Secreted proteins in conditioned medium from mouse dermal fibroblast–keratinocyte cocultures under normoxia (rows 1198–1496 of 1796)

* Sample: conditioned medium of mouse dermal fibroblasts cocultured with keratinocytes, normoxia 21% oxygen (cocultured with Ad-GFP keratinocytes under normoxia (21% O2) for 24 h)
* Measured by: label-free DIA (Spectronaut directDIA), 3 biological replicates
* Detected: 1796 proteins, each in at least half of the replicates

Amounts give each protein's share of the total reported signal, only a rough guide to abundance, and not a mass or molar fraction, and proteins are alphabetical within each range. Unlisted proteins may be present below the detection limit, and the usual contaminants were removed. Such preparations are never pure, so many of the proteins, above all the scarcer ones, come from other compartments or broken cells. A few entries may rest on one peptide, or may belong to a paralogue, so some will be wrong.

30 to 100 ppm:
{"symbol": "Acads", "accession": "Q07417", "known_location": "mitochondrion"}
{"symbol": "Acat2", "accession": "Q8CAY6", "known_location": "cytoplasm and cytosol"}
{"symbol": "Acot9", "accession": "Q9R0X4", "known_location": "mitochondrion"}
{"symbol": "Ada", "accession": "P03958", "known_location": "cell membrane and cell junction"}
{"symbol": "Adam17", "accession": "Q9Z0F8", "known_location": "cell membrane and secreted"}
{"symbol": "Adam19", "accession": "O35674", "known_location": "membrane"}
{"symbol": "Adamts4", "accession": "Q8BNJ2", "known_location": "secreted and extracellular space"}
{"symbol": "Adamts7", "accession": "Q68SA9", "known_location": "secreted and extracellular space"}
{"symbol": "Adm", "accession": "P97297", "known_location": "secreted"}
{"symbol": "Adprh", "accession": "P54923", "known_location": ""}
{"symbol": "Aifm1", "accession": "Q9Z0X1", "known_location": "mitochondrion and cytoplasm"}
{"symbol": "Ang", "accession": "P21570", "known_location": "secreted and nucleus"}
{"symbol": "Anxa8", "accession": "O35640", "known_location": ""}
{"symbol": "Ap1g1", "accession": "P22892", "known_location": "Golgi and cytoplasmic vesicle"}
{"symbol": "Ap1m1", "accession": "P35585", "known_location": "Golgi and cytoplasmic vesicle"}
{"symbol": "Ap2a1", "accession": "P17426", "known_location": "cell membrane and membrane"}
{"symbol": "Ap2s1", "accession": "P62743", "known_location": "cell membrane and membrane"}
{"symbol": "Api5", "accession": "O35841", "known_location": "nucleus and cytoplasm"}
{"symbol": "Arf5", "accession": "P84084", "known_location": "Golgi and cytoplasm"}
{"symbol": "Arl3", "accession": "Q9WUL7", "known_location": "Golgi and cytoplasm"}
{"symbol": "Arl8a/Arl8b", "accession": "Q8VEH3", "known_location": "late endosome membrane and lysosome"}
{"symbol": "Arpc5l", "accession": "Q9D898", "known_location": "cytoplasm and cytoskeleton"}
{"symbol": "Arsb", "accession": "P50429", "known_location": "lysosome and cell surface"}
{"symbol": "Atp6v1e1", "accession": "P50518", "known_location": "apical cell membrane and cytoplasmic vesicle"}
{"symbol": "B3glct", "accession": "Q8BHT6", "known_location": "endoplasmic reticulum"}
{"symbol": "Bcam", "accession": "Q9R069", "known_location": "cell membrane"}
{"symbol": "Boc", "accession": "Q6AZB0", "known_location": "membrane"}
{"symbol": "Btf3", "accession": "Q64152", "known_location": "cytoplasm and nucleus"}
{"symbol": "Bzw2", "accession": "Q91VK1", "known_location": "cytoplasm"}
{"symbol": "C1rb", "accession": "Q8CFG9", "known_location": "secreted and cell surface"}
{"symbol": "C2", "accession": "P21180", "known_location": "secreted and cell surface"}
{"symbol": "C4b", "accession": "P01029", "known_location": "secreted and cell surface"}
{"symbol": "Carhsp1", "accession": "Q9CR86", "known_location": "cytoplasm and p-body"}
{"symbol": "Cat", "accession": "P24270", "known_location": "peroxisome"}
{"symbol": "Cavin2", "accession": "Q63918", "known_location": "cytoplasm and cytosol"}
{"symbol": "Ccdc124", "accession": "Q9D8X2", "known_location": "cytoplasm and cytoskeleton"}
{"symbol": "Cd63", "accession": "P41731", "known_location": "cell membrane and lysosome"}
{"symbol": "Cd82", "accession": "P40237", "known_location": "cell membrane and cytoplasmic vesicle"}
{"symbol": "Cemip", "accession": "Q8BI06", "known_location": "nucleus and cytoplasm"}
{"symbol": "Ciapin1", "accession": "Q8WTY4", "known_location": "cytoplasm and nucleus"}
{"symbol": "Clta", "accession": "O08585", "known_location": "cytoplasmic vesicle membrane and membrane"}
{"symbol": "Coch", "accession": "Q62507", "known_location": "secreted and extracellular space"}
{"symbol": "Col17a1", "accession": "Q07563", "known_location": "cell junction and hemidesmosome"}
{"symbol": "Cope", "accession": "O89079", "known_location": "cytoplasm and Golgi"}
{"symbol": "Cops2", "accession": "P61202", "known_location": "cytoplasm and nucleus"}
{"symbol": "Cops4", "accession": "O88544", "known_location": "cytoplasm and nucleus"}
{"symbol": "Cops5", "accession": "O35864", "known_location": "cytoplasm and cytosol"}
{"symbol": "Cpne2/Cpne7/Cpne9/…", "accession": "P59108", "known_location": "cytoplasm and nucleus"}
{"symbol": "Cpped1", "accession": "Q8BFS6", "known_location": "cytoplasm"}
{"symbol": "Cpxm1", "accession": "Q9Z100", "known_location": "secreted"}
{"symbol": "Crabp2", "accession": "P22935", "known_location": "cytoplasm and endoplasmic reticulum"}
{"symbol": "Creld2", "accession": "Q9CYA0", "known_location": "endoplasmic reticulum"}
{"symbol": "Crim1", "accession": "Q9JLL0", "known_location": "membrane"}
{"symbol": "Csde1", "accession": "Q91W50", "known_location": "cytoplasm and stress granule"}
{"symbol": "Csrp2", "accession": "P97314", "known_location": "nucleus"}
{"symbol": "Ctnnb1", "accession": "Q02248", "known_location": "cytoplasm and nucleus"}
{"symbol": "Cx3cl1", "accession": "O35188", "known_location": "cell membrane and secreted"}
{"symbol": "Dazap1", "accession": "Q9JII5", "known_location": "cytoplasm and nucleus"}
{"symbol": "Dbn1", "accession": "Q9QXS6", "known_location": "cytoplasm and cell projection"}
{"symbol": "Dcps", "accession": "Q9DAR7", "known_location": "cytoplasm and nucleus"}
{"symbol": "Dctn1", "accession": "O08788", "known_location": "cytoplasm and cytoskeleton"}
{"symbol": "Ddost", "accession": "O54734", "known_location": "endoplasmic reticulum"}
{"symbol": "Ddx1", "accession": "Q91VR5", "known_location": "nucleus and cytoplasm"}
{"symbol": "Ddx21", "accession": "Q9JIK5", "known_location": "nucleus and nucleolus"}
{"symbol": "Decr1", "accession": "Q9CQ62", "known_location": "mitochondrion"}
{"symbol": "Dhfr", "accession": "P00375", "known_location": "mitochondrion and cytoplasm"}
{"symbol": "Dhx9", "accession": "O70133", "known_location": "nucleus and nucleoplasm"}
{"symbol": "Dlg1", "accession": "Q811D0", "known_location": "cell membrane and basolateral cell membrane"}
{"symbol": "Dlst", "accession": "Q9D2G2", "known_location": "mitochondrion and nucleus"}
{"symbol": "Dnaja2", "accession": "Q9QYJ0", "known_location": "membrane"}
{"symbol": "Dnase2", "accession": "P56542", "known_location": "lysosome"}
{"symbol": "Dsg2", "accession": "O55111", "known_location": "cell membrane and cell junction"}
{"symbol": "Dynll1", "accession": "P63168", "known_location": "cytoplasm and cytoskeleton"}
{"symbol": "Efna5", "accession": "O08543", "known_location": "cell membrane and membrane"}
{"symbol": "Efnb2", "accession": "P52800", "known_location": "cell membrane and cell junction"}
{"symbol": "Ehd2", "accession": "Q8BH64", "known_location": "cell membrane and membrane"}
{"symbol": "Eif2s2", "accession": "Q99L45", "known_location": "cytoplasm and cytosol"}
{"symbol": "Eif3d", "accession": "O70194", "known_location": "cytoplasm"}
{"symbol": "Eif3k", "accession": "Q9DBZ5", "known_location": "nucleus and cytoplasm"}
{"symbol": "Eif3m", "accession": "Q99JX4", "known_location": "cytoplasm"}
{"symbol": "Eif5", "accession": "P59325", "known_location": "cytoplasm"}
{"symbol": "Eln", "accession": "P54320", "known_location": "secreted and extracellular space"}
{"symbol": "Eng", "accession": "Q63961", "known_location": "cell membrane"}
{"symbol": "Epb41l3", "accession": "Q9WV92", "known_location": "cytoplasm and cytoskeleton"}
{"symbol": "Ephx1", "accession": "Q9D379", "known_location": "microsome membrane and endoplasmic reticulum"}
{"symbol": "Eppk1", "accession": "Q8R0W0", "known_location": "cytoplasm and cytoskeleton"}
{"symbol": "Erap1", "accession": "Q9EQH2", "known_location": "endoplasmic reticulum"}
{"symbol": "Esyt1", "accession": "Q3U7R1", "known_location": "endoplasmic reticulum and cell membrane"}
{"symbol": "Extl2", "accession": "Q9ES89", "known_location": "endoplasmic reticulum"}
{"symbol": "F11r", "accession": "O88792", "known_location": "cell junction and tight junction"}
{"symbol": "F3", "accession": "P20352", "known_location": "membrane"}
{"symbol": "Farsb", "accession": "Q9WUA2", "known_location": "cytoplasm"}
{"symbol": "Fbn2", "accession": "Q61555", "known_location": "secreted and extracellular space"}
{"symbol": "Flrt3", "accession": "Q8BGT1", "known_location": "cell membrane and presynaptic cell membrane"}
{"symbol": "Flt1", "accession": "P35969", "known_location": "cell membrane and endosome"}
{"symbol": "FRRS1", "accession": "Q8K385", "known_location": "membrane"}
{"symbol": "G3bp2", "accession": "P97379", "known_location": "cytoplasm and stress granule"}
{"symbol": "Gaa", "accession": "P70699", "known_location": "lysosome"}
{"symbol": "Galnt10", "accession": "Q6P9S7", "known_location": "Golgi"}
{"symbol": "Gask1b", "accession": "Q3UPI1", "known_location": "Golgi"}
{"symbol": "Get3", "accession": "O54984", "known_location": "cytoplasm and endoplasmic reticulum"}
{"symbol": "Gfus", "accession": "P23591", "known_location": ""}
{"symbol": "Gla", "accession": "P51569", "known_location": "lysosome"}
{"symbol": "Glipr2", "accession": "Q9CYL5", "known_location": "Golgi"}
{"symbol": "Gnas", "accession": "P63094", "known_location": "cell membrane"}
{"symbol": "Gng12", "accession": "Q9DAS9", "known_location": "cell membrane"}
{"symbol": "Gnpda1/Gnpda2", "accession": "O88958", "known_location": "cytoplasm"}
{"symbol": "Gpnmb", "accession": "Q99P91", "known_location": "cell membrane and melanosome membrane"}
{"symbol": "Gpx1", "accession": "P11352", "known_location": "cytoplasm and mitochondrion"}
{"symbol": "Grhpr", "accession": "Q91Z53", "known_location": ""}
{"symbol": "Gsdma", "accession": "Q9EST1", "known_location": "cytoplasm and perinuclear region"}
{"symbol": "Gyg1", "accession": "Q9R062", "known_location": "cytoplasm and nucleus"}
{"symbol": "H6pd", "accession": "Q8CFX1", "known_location": "endoplasmic reticulum"}
{"symbol": "Hagh", "accession": "Q99KB8", "known_location": "mitochondrion and cytoplasm"}
{"symbol": "Hdac2", "accession": "P70288", "known_location": "nucleus and cytoplasm"}
{"symbol": "Hdhd2", "accession": "Q3UGR5", "known_location": ""}
{"symbol": "Hmbs", "accession": "P22907", "known_location": "cytoplasm and cytosol"}
{"symbol": "Hmga1", "accession": "P17095", "known_location": "nucleus and chromosome"}
{"symbol": "Hmgcs1", "accession": "Q8JZK9", "known_location": "cytoplasm"}
{"symbol": "Hsd17b4", "accession": "P51660", "known_location": "peroxisome"}
{"symbol": "Ifi202", "accession": "Q9R002", "known_location": "cytoplasm and nucleus"}
{"symbol": "Ifi204", "accession": "P0DOV2", "known_location": "nucleus and nucleolus"}
{"symbol": "Il1rl1", "accession": "P14719", "known_location": "cell membrane and secreted"}
{"symbol": "Ilf3", "accession": "Q9Z1X4", "known_location": "nucleus and nucleolus"}
{"symbol": "Ilk", "accession": "O55222", "known_location": "cell junction and focal adhesion"}
{"symbol": "Islr", "accession": "Q6GU68", "known_location": "secreted"}
{"symbol": "Jag1", "accession": "Q9QXX0", "known_location": "membrane and cell membrane"}
{"symbol": "Kif5b", "accession": "Q61768", "known_location": "cytoplasm and cytoskeleton"}
{"symbol": "Kpna3", "accession": "O35344", "known_location": "cytoplasm and nucleus"}
{"symbol": "Lims1", "accession": "Q99JW4", "known_location": "cell junction and focal adhesion"}
{"symbol": "Lmnb1", "accession": "P14733", "known_location": "nucleus"}
{"symbol": "Lmod1", "accession": "Q8BVA4", "known_location": "cytoplasm and myofibril"}
{"symbol": "Lrrc59", "accession": "Q922Q8", "known_location": "microsome membrane and endoplasmic reticulum"}
{"symbol": "Mat2a", "accession": "Q3THS6", "known_location": ""}
{"symbol": "Mdk", "accession": "P12025", "known_location": "secreted"}
{"symbol": "Memo1", "accession": "Q91VH6", "known_location": ""}
{"symbol": "Met", "accession": "P16056", "known_location": "membrane"}
{"symbol": "Mmp10", "accession": "O55123", "known_location": "secreted and extracellular space"}
{"symbol": "Mmp11", "accession": "Q02853", "known_location": "secreted and extracellular space"}
{"symbol": "Mmp12", "accession": "P34960", "known_location": "secreted and extracellular space"}
{"symbol": "Mob1a", "accession": "Q921Y0", "known_location": ""}
{"symbol": "Mpi", "accession": "Q924M7", "known_location": "cytoplasm"}
{"symbol": "Msln", "accession": "Q61468", "known_location": "cell membrane and Golgi"}
{"symbol": "Mtco2", "accession": "P00405", "known_location": "mitochondrion"}
{"symbol": "Mthfd1", "accession": "Q922D8", "known_location": "cytoplasm"}
{"symbol": "Myg1", "accession": "Q9JK81", "known_location": "nucleus and nucleoplasm"}
{"symbol": "Myh11", "accession": "O08638", "known_location": "melanosome and cytoplasm"}
{"symbol": "Myof", "accession": "Q69ZN7", "known_location": "cell membrane and nucleus"}
{"symbol": "Nae1", "accession": "Q8VBW6", "known_location": "cell membrane"}
{"symbol": "Napa", "accession": "Q9DB05", "known_location": "cell membrane"}
{"symbol": "Nasp", "accession": "Q99MD9", "known_location": "cytoplasm and nucleus"}
{"symbol": "Ndrg1", "accession": "Q62433", "known_location": "cytoplasm and cytosol"}
{"symbol": "Nectin2", "accession": "P32507", "known_location": "cell membrane"}
{"symbol": "Nif3l1", "accession": "Q9EQ80", "known_location": "cytoplasm and nucleus"}
{"symbol": "Nqo2", "accession": "Q9JI75", "known_location": "cytoplasm"}
{"symbol": "Nrcam", "accession": "Q810U4", "known_location": "cell membrane and cell projection"}
{"symbol": "Nrdc", "accession": "Q8BHG1", "known_location": "mitochondrion and cell projection"}
{"symbol": "Ola1", "accession": "Q9CZ30", "known_location": "cytoplasm and nucleus"}
{"symbol": "Paics", "accession": "Q9DCL9", "known_location": ""}
{"symbol": "Pakap", "accession": "O54931", "known_location": "apical cell membrane"}
{"symbol": "Pdgfra", "accession": "P26618", "known_location": "cell membrane and cell projection"}
{"symbol": "Pfas", "accession": "Q5SUR0", "known_location": "cytoplasm"}
{"symbol": "Phpt1", "accession": "Q9DAK9", "known_location": "cytoplasm"}
{"symbol": "Pitpna", "accession": "P53810", "known_location": "cytoplasm and nucleus"}
{"symbol": "Pkp1", "accession": "P97350", "known_location": "nucleus and cytoplasm"}
{"symbol": "Pla1a", "accession": "Q8VI78", "known_location": "secreted"}
{"symbol": "Plpp1", "accession": "Q61469", "known_location": "cell membrane and apical cell membrane"}
{"symbol": "Pltp", "accession": "P55065", "known_location": "secreted and nucleus"}
{"symbol": "Pmm1/Pmm2", "accession": "O35621", "known_location": "cytoplasm"}
{"symbol": "Pofut2", "accession": "Q8VHI3", "known_location": "endoplasmic reticulum and Golgi"}
{"symbol": "Ppm1b/Ppm1a", "accession": "P36993", "known_location": "cytoplasm and cytosol"}
{"symbol": "Ppp1cb", "accession": "P62141", "known_location": "cytoplasm and nucleus"}
{"symbol": "Ppp2cb", "accession": "P62715", "known_location": "cytoplasm and nucleus"}
{"symbol": "Ppp2r2a", "accession": "Q6P1F6", "known_location": ""}
{"symbol": "Ppp3ca", "accession": "P63328", "known_location": "cytoplasm and cell membrane"}
{"symbol": "Prkaca", "accession": "P05132", "known_location": "cytoplasm and cell membrane"}
{"symbol": "Procr", "accession": "Q64695", "known_location": "membrane"}
{"symbol": "Psmc4", "accession": "P54775", "known_location": "cytoplasm and nucleus"}
{"symbol": "Psmd7", "accession": "P26516", "known_location": ""}
{"symbol": "Psmd9", "accession": "Q9CR00", "known_location": ""}
{"symbol": "Puf60", "accession": "Q3UEB3", "known_location": "nucleus"}
{"symbol": "Pycard", "accession": "Q9EPB4", "known_location": "cytoplasm and inflammasome"}
{"symbol": "Rab14", "accession": "Q91V41", "known_location": "recycling endosome and early endosome membrane"}
{"symbol": "Rab1b", "accession": "Q9D1G1", "known_location": "cytoplasm and membrane"}
{"symbol": "Rbbp7", "accession": "Q60973", "known_location": "nucleus"}
{"symbol": "Rbm8a", "accession": "Q9CWZ3", "known_location": "nucleus and cytoplasm"}
{"symbol": "Rcc1", "accession": "Q8VE37", "known_location": "nucleus and chromosome"}
{"symbol": "Rcc2", "accession": "Q8BK67", "known_location": "nucleus and nucleolus"}
{"symbol": "Rpl10", "accession": "Q6ZWV3", "known_location": "cytoplasm"}
{"symbol": "Rpl26", "accession": "P61255", "known_location": "cytoplasm"}
{"symbol": "Rpl32", "accession": "P62911", "known_location": "cytoplasm"}
{"symbol": "Rpl36", "accession": "P47964", "known_location": "cytoplasm and cytosol"}
{"symbol": "Rpl36a", "accession": "P83882", "known_location": "cytoplasm"}
{"symbol": "Rpl38", "accession": "Q9JJI8", "known_location": "cytoplasm"}
{"symbol": "Rpn1", "accession": "Q91YQ5", "known_location": "endoplasmic reticulum"}
{"symbol": "Rps10", "accession": "P63325", "known_location": "cytoplasm and nucleus"}
{"symbol": "Rps17", "accession": "P63276", "known_location": "cytoplasm and nucleus"}
{"symbol": "Rps25", "accession": "P62852", "known_location": "cytoplasm"}
{"symbol": "Rps7", "accession": "P62082", "known_location": "cytoplasm and cytoskeleton"}
{"symbol": "Samhd1", "accession": "Q60710", "known_location": "nucleus and chromosome"}
{"symbol": "Sar1a", "accession": "P36536", "known_location": "endoplasmic reticulum and Golgi"}
{"symbol": "Sbds", "accession": "P70122", "known_location": "cytoplasm and nucleus"}
{"symbol": "Sema3d", "accession": "Q8BH34", "known_location": "secreted"}
{"symbol": "Sema7a", "accession": "Q9QUR8", "known_location": "cell membrane"}
{"symbol": "Sephs1", "accession": "Q8BH69", "known_location": "cell membrane and nucleus"}
{"symbol": "Sf3b1", "accession": "Q99NB9", "known_location": "nucleus"}
{"symbol": "Sgce", "accession": "O70258", "known_location": "cell membrane and sarcolemma"}
{"symbol": "Slc25a3", "accession": "Q8VEM8", "known_location": "mitochondrion"}
{"symbol": "Slc7a5", "accession": "Q9Z127", "known_location": "apical cell membrane and cell membrane"}
{"symbol": "Snrpd2", "accession": "P62317", "known_location": "cytoplasm and cytosol"}
{"symbol": "Snx2", "accession": "Q9CWK8", "known_location": "early endosome membrane and cell projection"}
{"symbol": "Snx3", "accession": "O70492", "known_location": "early endosome and cytoplasmic vesicle"}
{"symbol": "Spint1", "accession": "Q9R097", "known_location": "secreted and cytoplasm"}
{"symbol": "Srp9", "accession": "P49962", "known_location": "cytoplasm"}
{"symbol": "Srsf3", "accession": "P84104", "known_location": "nucleus and cytoplasm"}
{"symbol": "St3gal2", "accession": "Q11204", "known_location": "Golgi and secreted"}
{"symbol": "Stx12", "accession": "Q9ER00", "known_location": "endosome membrane and Golgi"}
{"symbol": "Sucla2", "accession": "Q9Z2I9", "known_location": "mitochondrion"}
{"symbol": "Sulf1", "accession": "Q8K007", "known_location": "endoplasmic reticulum and Golgi"}
{"symbol": "Sulf2", "accession": "Q8CFG0", "known_location": "endoplasmic reticulum and Golgi"}
{"symbol": "Tardbp", "accession": "Q921F2", "known_location": "nucleus and cytoplasm"}
{"symbol": "Tax1bp3", "accession": "Q9DBG9", "known_location": "cytoplasm and nucleus"}
{"symbol": "Tgfb1", "accession": "P04202", "known_location": "secreted and extracellular space"}
{"symbol": "Tgfb3", "accession": "P17125", "known_location": "secreted and extracellular space"}
{"symbol": "Thrap3", "accession": "Q569Z6", "known_location": "nucleus and nucleoplasm"}
{"symbol": "Tial1", "accession": "P70318", "known_location": "nucleus and cytoplasm"}
{"symbol": "Timp3", "accession": "P39876", "known_location": "secreted and extracellular space"}
{"symbol": "Tll1", "accession": "Q62381", "known_location": "secreted"}
{"symbol": "Tln2", "accession": "Q71LX4", "known_location": "cytoplasm and cell junction"}
{"symbol": "Tpr", "accession": "F6ZDS4", "known_location": "nucleus and nuclear pore complex"}
{"symbol": "Trnt1", "accession": "Q8K1J6", "known_location": "mitochondrion and cytoplasm"}
{"symbol": "Tubal3", "accession": "Q3UX10", "known_location": "cytoplasm and cytoskeleton"}
{"symbol": "Tubb2b", "accession": "Q9CWF2", "known_location": "cytoplasm and cytoskeleton"}
{"symbol": "Tyrp1", "accession": "P07147", "known_location": "melanosome membrane"}
{"symbol": "Uap1l1", "accession": "Q3TW96", "known_location": ""}
{"symbol": "Uba3", "accession": "Q8C878", "known_location": ""}
{"symbol": "Ube2r2", "accession": "Q6ZWZ2", "known_location": ""}
{"symbol": "Ublcp1", "accession": "Q8BGR9", "known_location": "nucleus"}
{"symbol": "Ugdh", "accession": "O70475", "known_location": ""}
{"symbol": "Vapb/Vapa", "accession": "Q9QY76", "known_location": "endoplasmic reticulum"}
{"symbol": "Vbp1", "accession": "P61759", "known_location": "cytoplasm and nucleus"}
{"symbol": "Vdac1", "accession": "Q60932", "known_location": "mitochondrion and cell membrane"}
{"symbol": "Vegfa", "accession": "Q00731", "known_location": "cytoplasm and nucleus"}
{"symbol": "Vps4b/Fignl1/Vps4a", "accession": "P46467", "known_location": "late endosome membrane"}
{"symbol": "Vwa5a", "accession": "Q99KC8", "known_location": ""}

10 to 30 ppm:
{"gene": "Aldh9a1", "protein_id": "Q9JLJ2", "known_location": "cytoplasm and cytosol"}
{"gene": "Ap1s1", "protein_id": "P61967", "known_location": "Golgi and cytoplasmic vesicle membrane"}
{"gene": "Arl1", "protein_id": "P61211", "known_location": "Golgi and membrane"}
{"gene": "B4galnt1", "protein_id": "Q09200", "known_location": "Golgi"}
{"gene": "Bax", "protein_id": "Q07813", "known_location": "mitochondrion and cytoplasm"}
{"gene": "Cbr3", "protein_id": "Q8K354", "known_location": "cytoplasm"}
{"gene": "Cbx5", "protein_id": "Q61686", "known_location": "nucleus and chromosome"}
{"gene": "Cfdp1", "protein_id": "O88271", "known_location": "chromosome and centromere"}
{"gene": "Cln5", "protein_id": "Q3UMW8", "known_location": "lysosome and membrane"}
{"gene": "Cpne1", "protein_id": "Q8C166", "known_location": "nucleus and cytoplasm"}
{"gene": "Ddi2", "protein_id": "A2ADY9", "known_location": "cytoplasm and cytosol"}
{"gene": "Dnm1l", "protein_id": "Q8K1M6", "known_location": "cytoplasm and cytosol"}
{"gene": "Eif4a3", "protein_id": "Q91VC3", "known_location": "nucleus and cytoplasm"}
{"gene": "Fibin", "protein_id": "Q9CQS3", "known_location": "secreted and Golgi"}
{"gene": "Flii", "protein_id": "Q9JJ28", "known_location": "nucleus and cytoplasm"}
{"gene": "Fuca1", "protein_id": "Q99LJ1", "known_location": "lysosome"}
{"gene": "Galnt18", "protein_id": "Q8K1B9", "known_location": "Golgi"}
{"gene": "Gmps", "protein_id": "Q3THK7", "known_location": "cytoplasm and cytosol"}
{"gene": "Heg1", "protein_id": "E9Q7X6", "known_location": "cell membrane and cell junction"}
{"gene": "Ipo9", "protein_id": "Q91YE6", "known_location": "cytoplasm and nucleus"}
{"gene": "Jpt1", "protein_id": "P97825", "known_location": "nucleus and cytoplasm"}
{"gene": "Loxl4", "protein_id": "Q924C6", "known_location": "secreted and extracellular space"}
{"gene": "Magoh/Magohb", "protein_id": "P61327", "known_location": "nucleus and cytoplasm"}
{"gene": "Map7d1", "protein_id": "A2AJI0", "known_location": "cytoplasm and cytoskeleton"}
{"gene": "Mgat5", "protein_id": "Q8R4G6", "known_location": "Golgi and perikaryon"}
{"gene": "Mphosph6", "protein_id": "Q9D1Q1", "known_location": "nucleus and nucleolus"}
{"gene": "Naa25", "protein_id": "Q8BWZ3", "known_location": "cytoplasm"}
{"gene": "Nhlrc3", "protein_id": "Q8CCH2", "known_location": ""}
{"gene": "Niban1", "protein_id": "Q3UW53", "known_location": "cytoplasm and membrane"}
{"gene": "Orm1", "protein_id": "Q60590", "known_location": "secreted"}
{"gene": "Pacsin2", "protein_id": "Q9WVE8", "known_location": "cytoplasm and cytoskeleton"}
{"gene": "Pdgfrb", "protein_id": "P05622", "known_location": "cell membrane and cytoplasmic vesicle"}
{"gene": "Pin1", "protein_id": "Q9QUR7", "known_location": "nucleus and cytoplasm"}
{"gene": "Ppih", "protein_id": "Q9D868", "known_location": "nucleus and cytoplasm"}
{"gene": "Prkacb", "protein_id": "P68181", "known_location": "cytoplasm and cell membrane"}
{"gene": "Ptgfrn", "protein_id": "Q9WV91", "known_location": "endoplasmic reticulum and Golgi"}
{"gene": "Ptgr2", "protein_id": "Q8VDQ1", "known_location": "cytoplasm"}
{"gene": "Rbp1", "protein_id": "Q00915", "known_location": "cytoplasm and lipid droplet"}
{"gene": "Rnf114", "protein_id": "Q9ET26", "known_location": "cytoplasm and nucleus"}
{"gene": "Rpl35", "protein_id": "Q6ZWV7", "known_location": "cytoplasm"}
{"gene": "Rtcb", "protein_id": "Q99LF4", "known_location": "nucleus and cytoplasm"}
{"gene": "Sh3bgrl2", "protein_id": "Q8BG73", "known_location": "nucleus"}
{"gene": "Sh3kbp1", "protein_id": "Q8R550", "known_location": "cytoplasm and cytoskeleton"}
{"gene": "Snx5", "protein_id": "Q9D8U8", "known_location": "endosome and early endosome"}
{"gene": "Snx6", "protein_id": "Q6P8X1", "known_location": "early endosome membrane and cytoplasmic vesicle"}
{"gene": "Specc1/Yju2", "protein_id": "Q5SXY1", "known_location": "nucleus and membrane"}
{"gene": "Spon2", "protein_id": "Q8BMS2", "known_location": "secreted and extracellular space"}
{"gene": "Srrt", "protein_id": "Q99MR6", "known_location": "nucleus and nucleoplasm"}
{"gene": "Stk26/Stk24/Stk25", "protein_id": "Q99JT2", "known_location": "cytoplasm and Golgi"}
{"gene": "Tpd52", "protein_id": "Q62393", "known_location": ""}
{"gene": "Ube2z", "protein_id": "Q3UE37", "known_location": "cytoplasm and nucleus"}
{"gene": "Wars1", "protein_id": "P32921", "known_location": "cytoplasm"}
{"gene": "Ythdf2", "protein_id": "Q91YT7", "known_location": "cytoplasm and cytosol"}
{"gene": "Zpr1", "protein_id": "Q62384", "known_location": "nucleus and cytoplasm"}